Protein composition of cultured mouse hippocampal neurons [1-315 of 4421]

Mouse hippocampal neurons were cultured for 20 days, with AraC added to suppress glial proliferation. They were infected with adenoviruses carrying either a control scrambled shRNA or an shRNA against betaII-spectrin, a core component of the neuronal membrane-associated periodic skeleton. Whole-cell lysates were labelled with isobaric tags, and here both conditions are combined to describe the overall proteome.

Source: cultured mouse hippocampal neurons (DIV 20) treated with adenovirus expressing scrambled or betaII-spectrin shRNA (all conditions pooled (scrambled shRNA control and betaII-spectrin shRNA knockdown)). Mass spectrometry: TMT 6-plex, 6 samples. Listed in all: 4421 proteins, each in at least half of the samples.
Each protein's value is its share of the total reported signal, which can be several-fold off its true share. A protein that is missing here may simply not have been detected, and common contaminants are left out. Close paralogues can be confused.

| Gene | Share (%) |
| --- | --- |
| Tuba1a | 6.4 |
| Actb | 2.8 |
| Tubb2b | 2.3 |
| Ywhae | 1.8 |
| Gapdh | 1.7 |
| Atp5f1a | 1.5 |
| Atp1a3 | 1.5 |
| Basp1 | 1.5 |
| Hspa8 | 1.4 |
| Aldoa | 1.3 |
| Gap43 | 1.2 |
| Slc25a4 | 1 |
| Ppia | 0.93 |
| Mdh2 | 0.91 |
| Ywhaz | 0.88 |
| Atp5f1b | 0.76 |
| Ncam1 | 0.76 |
| Camk2b | 0.72 |
| Dpysl3 | 0.69 |
| Atp1b1 | 0.69 |
| Ywhag | 0.68 |
| Cltc | 0.65 |
| Gnao1 | 0.63 |
| Map1b | 0.6 |
| Vdac1 | 0.58 |
| Uchl1 | 0.57 |
| Eef1a1 | 0.57 |
| Dpysl2 | 0.56 |
| Map2 | 0.55 |
| Snca | 0.55 |
| Sptan1 | 0.52 |
| Hspd1 | 0.51 |
| Hsp90aa1 | 0.5 |
| Cfl1 | 0.49 |
| Calm1 | 0.45 |
| Nsf | 0.44 |
| Got2 | 0.42 |
| Ywhah | 0.42 |
| Pkm | 0.42 |
| Crmp1 | 0.41 |
| Prdx2 | 0.4 |
| Dync1h1 | 0.37 |
| Hspe1 | 0.36 |
| Stxbp1 | 0.35 |
| Gpi | 0.35 |
| Gpm6a | 0.34 |
| Pgk1 | 0.33 |
| Pdia3 | 0.32 |
| Prdx5 | 0.32 |
| Atp6v1a | 0.32 |
| Pgam1 | 0.32 |
| Aco2 | 0.32 |
| Sptbn1 | 0.3 |
| Syn1 | 0.3 |
| Eno1 | 0.3 |
| Cend1 | 0.3 |
| Idh3a | 0.28 |
| Calb2 | 0.28 |
| Mdh1 | 0.27 |
| Vcp | 0.27 |
| Dnm1 | 0.27 |
| Rps27a | 0.26 |
| Nme1 | 0.26 |
| Psd3 | 0.26 |
| Ckb | 0.26 |
| Map1a | 0.26 |
| Atp5po | 0.26 |
| Idh1 | 0.25 |
| Dnajc5 | 0.25 |
| Hk1 | 0.25 |
| Atp6v1b2 | 0.25 |
| Hspa5 | 0.25 |
| Tpi1 | 0.24 |
| Sdhb | 0.24 |
| Mapk1 | 0.24 |
| Oxct1 | 0.24 |
| Hspa9 | 0.23 |
| Mapt | 0.23 |
| Eef2 | 0.23 |
| Hspa4 | 0.22 |
| Hnrnpa2b1 | 0.22 |
| Uqcrc2 | 0.22 |
| Phb2 | 0.21 |
| Atp2b1 | 0.21 |
| Calr | 0.21 |
| Canx | 0.21 |
| Cycs | 0.2 |
| Ldha | 0.2 |
| Tubb3 | 0.2 |
| Immt | 0.2 |
| Tkt | 0.2 |
| Pacsin1 | 0.19 |
| Fdps | 0.19 |
| Cs | 0.19 |
| Hsp90ab1 | 0.19 |
| Syp | 0.18 |
| Eno2 | 0.18 |
| Epb41l1 | 0.18 |
| Ank2 | 0.18 |
| Syt1 | 0.18 |
| Acly | 0.18 |
| Slc25a3 | 0.17 |
| Gprin1 | 0.17 |
| Tubb4b | 0.17 |
| Gnb1 | 0.17 |
| Fscn1 | 0.17 |
| Opa1 | 0.17 |
| Stip1 | 0.16 |
| Kif5c | 0.16 |
| Scrn1 | 0.16 |
| Dld | 0.16 |
| Atp6v1e1 | 0.16 |
| Prkaca | 0.16 |
| Rab1b | 0.15 |
| Ap2m1 | 0.15 |
| Acot7 | 0.15 |
| Stx1b | 0.15 |
| Pea15 | 0.15 |
| Rpl13 | 0.15 |
| Uba1 | 0.15 |
| Vdac3 | 0.15 |
| Fasn | 0.15 |
| Eif5a | 0.15 |
| Ap2b1 | 0.15 |
| Stmn1 | 0.14 |
| Syn2 | 0.14 |
| Acta1 | 0.14 |
| Dpysl5 | 0.14 |
| Tufm | 0.14 |
| Idh3b | 0.14 |
| Gdi1 | 0.14 |
| Cap1 | 0.13 |
| Napb | 0.13 |
| Septin7 | 0.13 |
| Uqcrb | 0.13 |
| Atp5f1c | 0.13 |
| Map6 | 0.13 |
| Wdr1 | 0.13 |
| Nefm | 0.13 |
| Vapa | 0.12 |
| Vdac2 | 0.12 |
| Rac1 | 0.12 |
| Alcam | 0.12 |
| Pdhb | 0.12 |
| Got1 | 0.12 |
| Atp6v1c1 | 0.12 |
| Lrpprc | 0.12 |
| Rtn1 | 0.12 |
| Gdi2 | 0.12 |
| Septin11 | 0.12 |
| Add1 | 0.12 |
| Ppib | 0.12 |
| Nckap1 | 0.12 |
| Rtn4 | 0.12 |
| Atp5pd | 0.11 |
| Rtn3 | 0.11 |
| Cadps | 0.11 |
| Marcks | 0.11 |
| Snap91 | 0.11 |
| Atp1a1 | 0.11 |
| Atp6v0a1 | 0.11 |
| Cct8 | 0.11 |
| Npm1 | 0.11 |
| Ndufs3 | 0.1 |
| Camk2a | 0.1 |
| Ube2m | 0.1 |
| Sh3gl2 | 0.1 |
| Ap2a1 | 0.1 |
| Ppp2r1a | 0.1 |
| Acat1 | 0.099 |
| Arf3 | 0.096 |
| Cplx2 | 0.095 |
| Park7 | 0.093 |
| Tubb5 | 0.092 |
| Dclk1 | 0.092 |
| Pfkm | 0.091 |
| Hsph1 | 0.091 |
| Fabp5 | 0.091 |
| Tpm3 | 0.091 |
| Gpd2 | 0.091 |
| Npepps | 0.091 |
| Dnm1l | 0.09 |
| Cct2 | 0.089 |
| Dynll2 | 0.088 |
| Gpm6b | 0.088 |
| Gstp1 | 0.088 |
| Hnrnpu | 0.088 |
| Rpl5 | 0.087 |
| Vsnl1 | 0.087 |
| Sptbn2 | 0.087 |
| Sod2 | 0.087 |
| Rab3a | 0.086 |
| Ywhaq | 0.086 |
| Eef1g | 0.085 |
| Synj1 | 0.084 |
| Tubb2a | 0.084 |
| Ppp3ca | 0.083 |
| P4hb | 0.082 |
| Dctn1 | 0.082 |
| Camkv | 0.081 |
| Taldo1 | 0.081 |
| Rps13 | 0.08 |
| Pabpc1 | 0.08 |
| Rps3 | 0.08 |
| Cct3 | 0.08 |
| Gda | 0.08 |
| Atp5if1 | 0.079 |
| Rps8 | 0.078 |
| Eif4a1 | 0.078 |
| Cyrib | 0.078 |
| Psma4 | 0.078 |
| Bdh1 | 0.078 |
| Pygb | 0.077 |
| Gls | 0.076 |
| Hsp90b1 | 0.076 |
| Slc25a12 | 0.076 |
| Map4 | 0.076 |
| Arpc1a | 0.075 |
| Atp5pb | 0.075 |
| Slc25a11 | 0.074 |
| Pdha1 | 0.073 |
| Atp2b2 | 0.073 |
| Rhoa | 0.073 |
| Uqcrc1 | 0.073 |
| Pfn1 | 0.073 |
| Napg | 0.072 |
| H1-2 | 0.072 |
| Acat2 | 0.072 |
| Hnrnpk | 0.071 |
| Palm | 0.071 |
| Anxa6 | 0.071 |
| H1-4 | 0.07 |
| Cand1 | 0.07 |
| Vamp2 | 0.07 |
| Erc1 | 0.07 |
| Ogdh | 0.07 |
| Cox5a | 0.07 |
| Ap2a2 | 0.069 |
| Cct5 | 0.069 |
| Cntn1 | 0.069 |
| Atp2a2 | 0.068 |
| Pfkp | 0.068 |
| Hpcal1 | 0.068 |
| Marcksl1 | 0.067 |
| Fh | 0.066 |
| Ncam2 | 0.066 |
| Serbp1 | 0.066 |
| Sv2a | 0.064 |
| Rab10 | 0.064 |
| Rps3a | 0.064 |
| Nptn | 0.062 |
| Rpl10a | 0.062 |
| Sdha | 0.062 |
| Rps19 | 0.061 |
| Yars1 | 0.061 |
| Hnrnpa3 | 0.061 |
| Uqcrh | 0.06 |
| Cltb | 0.06 |
| Myh10 | 0.06 |
| Ctsb | 0.059 |
| Suclg1 | 0.059 |
| Map1lc3b | 0.059 |
| Cct4 | 0.058 |
| Ckap4 | 0.058 |
| Ppfia3 | 0.058 |
| Sucla2 | 0.058 |
| Uqcrfs1 | 0.058 |
| Ppid | 0.057 |
| Coro1a | 0.057 |
| Actn4 | 0.057 |
| Syncrip | 0.057 |
| Prdx3 | 0.056 |
| Wdr7 | 0.056 |
| Phyhipl | 0.056 |
| Slc3a2 | 0.055 |
| Cpe | 0.055 |
| Rala | 0.055 |
| Rpl4 | 0.055 |
| Ehd3 | 0.054 |
| Amph | 0.054 |
| Pdxk | 0.054 |
| Plcb1 | 0.054 |
| Rpl17 | 0.054 |
| Ndufa9 | 0.054 |
| Rpl7 | 0.054 |
| Cotl1 | 0.053 |
| Epb41l3 | 0.053 |
| Dmxl2 | 0.053 |
| Psma6 | 0.053 |
| Gspt1 | 0.053 |
| Tcp1 | 0.053 |
| Ndufs8 | 0.053 |
| Aldh5a1 | 0.052 |
| Mapre2 | 0.052 |
| Tagln3 | 0.052 |
| Crym | 0.052 |
| Edil3 | 0.052 |
| Hyou1 | 0.051 |
| Tomm70 | 0.051 |
| Septin5 | 0.051 |
| Prdx1 | 0.051 |
| Psma3 | 0.051 |
| St13 | 0.051 |
| Plxna4 | 0.051 |
| Ctsd | 0.051 |
| Pafah1b1 | 0.051 |
| Ina | 0.05 |
| Bin1 | 0.05 |
| Ndrg3 | 0.05 |
| Arpc2 | 0.05 |
| Cops2 | 0.049 |
| Idh3g | 0.049 |
| L1cam | 0.049 |
| Cdc42 | 0.049 |
| Pfn2 | 0.048 |

Tubulins and cytoplasmic actin dominate, followed by glycolytic enzymes, 14-3-3 proteins and mitochondrial ATP synthase. Neuron-specific proteins such as GAP43, BASP1, the Na+/K+-ATPase alpha-3 subunit, MAP2 and alpha-synuclein rank high, as expected for neuron-enriched cultures.